Title: 2,4-Dihydroxybutyric acid

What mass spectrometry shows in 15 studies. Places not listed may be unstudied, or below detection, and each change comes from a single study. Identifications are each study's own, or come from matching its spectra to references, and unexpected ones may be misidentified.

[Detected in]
skeletal muscle (Bos taurus) — 2 studies
right ventricle (Rattus norvegicus) — 2 studies
edible part (Allium cepa) — 1 study
edible part (Allium sativum) — 1 study
edible part (Capsicum annuum) — 1 study
edible part (Cicer arietinum) — 1 study
edible part (Daucus carota) — 1 study
edible part (Fragaria x ananassa) — 1 study
edible part (Glycine max) — 1 study
blood plasma (Homo sapiens) — 1 study
urine (Homo sapiens) — 1 study
fallopian tube epithelial cells (Homo sapiens) — 1 study
feces (Homo sapiens) — 1 study
edible part (Lactuca sativa) — 1 study
edible part (Malus domestica) — 1 study
cecum (Mus musculus with Escherichia coli) — 1 study
cecum (Mus musculus) — 1 study
heart (Mus musculus) — 1 study
cecal contents (Mus musculus) — 1 study
colon mucosa (Mus musculus) — 1 study
gastrocnemius muscle (Mus musculus) — 1 study
edible part (Musa acuminata) — 1 study
edible part (Ocimum basilicum) — 1 study
edible part (Olea europaea) — 1 study
edible part (Phaseolus vulgaris) — 1 study
edible part (Prunus persica) — 1 study
edible part (Pyrus communis) — 1 study
blood plasma (Rattus norvegicus) — 1 study
edible part (Solanum lycopersicum) — 1 study
edible part (Solanum tuberosum) — 1 study
edible part (Spinacia oleracea) — 1 study
edible part (Zea mays) — 1 study
feces (microbial community with Homo sapiens) — 1 study

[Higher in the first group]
monocrotaline with vehicle vs control [right ventricular free wall of adult male rats]: 1.5x (n=10)

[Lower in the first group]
SLU-PP-915 vs vehicle, both after transverse aortic constriction [heart tissue of mice]: 2.4x (n=5)